Title: Homo sapiens IL6 – Interleukin-6 [P05231]

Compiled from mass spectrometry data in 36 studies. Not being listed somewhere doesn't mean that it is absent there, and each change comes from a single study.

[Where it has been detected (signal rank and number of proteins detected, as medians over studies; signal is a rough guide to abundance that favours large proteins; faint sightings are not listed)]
lymph node perfusate  rank 380 of 1500 (1 study)
surgical drain fluid  rank 760 of 1700 (1 study)
U-87 MG cells  rank 1200 of 2700 (2 studies, 570 to 1800)
metastatic pancreatic ductal adenocarcinoma tumor  rank 3000 of 7000 (1 study)
DKFZ-BT66 cells  rank 2900 of 5700 (1 study)
gingival fibroblasts (Homo sapiens with Human alphaherpesvirus 1)  rank 3600 of 5200 (1 study)
breast  rank 4100 of 5900 (1 study)

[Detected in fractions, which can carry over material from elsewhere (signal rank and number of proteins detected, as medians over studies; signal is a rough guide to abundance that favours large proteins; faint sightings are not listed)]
HS-5 cells, culture medium  rank 36 of 1900 (1 study)
hTERT-RPE1 cells, culture medium  rank 50 of 540 (1 study)
adipose-derived mesenchymal stem cells, culture medium  rank 41 of 270 (1 study)
adipose-derived mesenchymal stromal cells, culture medium  rank 78 of 870 (2 studies, 19 to 140)
bone marrow mesenchymal stem cells, culture medium  rank 140 of 870 (1 study)
mesenchymal stem cells, culture medium  rank 160 of 950 (1 study)
glioblastoma cells, culture medium  rank 260 of 2400 (1 study)
HUVEC, culture medium  rank 380 of 3100 (1 study)
blood serum, depleted of abundant proteins  rank 300 of 1200 (1 study)
3D bone model, culture medium  rank 420 of 2300 (1 study)
MDA-MB-231 cells, culture medium  rank 500 of 2700 (1 study)
fibroblasts, culture medium  rank 390 of 1300 (1 study)
ASC52telo cells, extracellular vesicles  rank 1000 of 3700 (1 study)

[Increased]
concentrated conditioned medium of human bone marrow-derived multipotent stromal cells cultured in serum-free medium; IFN-gamma vs untreated: 3.4x (n=4)
concentrated conditioned medium of human bone marrow-derived multipotent stromal cells cultured in serum-free medium; CHIR99021 plus IFN-gamma vs untreated: 1.8x (n=4)
conditioned basal media from primary human coronary artery smooth muscle cells; wild-type anastellin (30 µM, 24 h) vs untreated: 5.3x (n=3)
conditioned basal media from primary human coronary artery smooth muscle cells; L37AY40A mutant anastellin (30 µM, 24 h) vs untreated: 4.3x (n=3)
subcellular fractions of human fibroblast cells; Sendai virus infection vs uninfected: 2.3x (n=3)
human fibroblast cells; Sendai virus (4 h) vs uninfected: 3.5x (n=2)
human fibroblast cells; Sendai virus (6 h) vs uninfected: 7.5x (n=2)
human fibroblast cells; Sendai virus (8 h) vs uninfected: 4.2x (n=2)
human gingival fibroblasts cultured in vitro; HSV-1 infection 36 h vs 0 h: 3.6x (n=3)
human gingival fibroblasts cultured in vitro; HSV-1 infection 48 h vs 0 h: 3.4x (n=3)
human gingival fibroblasts cultured in vitro; HSV-1 infection 72 h vs 0 h: 5x (n=3)
human HFFF-TERT telomerase-immortalised foreskin fibroblasts; MVA infection with cytosine arabinoside (18 h) vs mock-infected: 26x (n=2)
human iPSC-derived macrophages (KOLF2 line) differentiated in culture; LPS (6 h) vs unstimulated: 2.8x (n=3)
conditioned medium of human LX-2 hepatic stellate cell line; TGF-β1 vs untreated: 3x (n=4)
serum-free culture medium of human MDA-MB-231 breast cancer cells; palbociclib (7 days) vs DMSO: 4.7x (n=3)
conditioned medium of immortalized Duchenne muscular dystrophy human myotubes; TGFb1 (20 ng/ml, 5 h) vs untreated, both with SETDB1 knockdown: quantified only in siSETDB1 + TGFb (n=3)
conditioned medium of placenta-derived mesenchymal stromal cells from human donors; IL-1β priming vs unprimed: 10x (n=3)
secretome (serum-free conditioned medium) of PMA-differentiated human THP-1 macrophages; M1 polarization (LPS + IFN-γ, 24 h) vs resting M0, wild-type cells: quantified only in WT M1 (n=3)
secretome (serum-free conditioned medium) of PMA-differentiated human THP-1 macrophages; M1 polarization (LPS + IFN-γ, 24 h) vs resting M0, serglycin knockout cells: quantified only in KO M1 (n=3)

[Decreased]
conditioned medium of human adipocytes differentiated in culture from adipose-derived stem cells; HSL siRNA knockdown vs control GFP siRNA: 3.7x (n=8)
concentrated conditioned medium of human bone marrow-derived multipotent stromal cells cultured in serum-free medium; CHIR99021 vs untreated: 1.6x (n=4)
concentrated conditioned medium of human bone marrow-derived multipotent stromal cells cultured in serum-free medium; CHIR99021 plus IFN-gamma vs IFN-gamma alone: 1.9x (n=4)
secretome of human fallopian tube secretory epithelial cells expanded in culture from tubal tissue; 5 µM clomiphene citrate (24 h) vs untreated: 2.3x (n=3)
human NCI-H1944 lung adenocarcinoma cells; IFN-γ (48 h) vs no IFN-γ, both with negative control siRNA: 1.4x (n=3)

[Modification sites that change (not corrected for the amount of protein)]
S80 phosphorylation (P05231): differentiated human SGBS adipocytes at day 12 vs human SGBS preadipocytes; differentiated adipocytes (solvent) vs preadipocytes: quantified only in preadipocytes (n=4)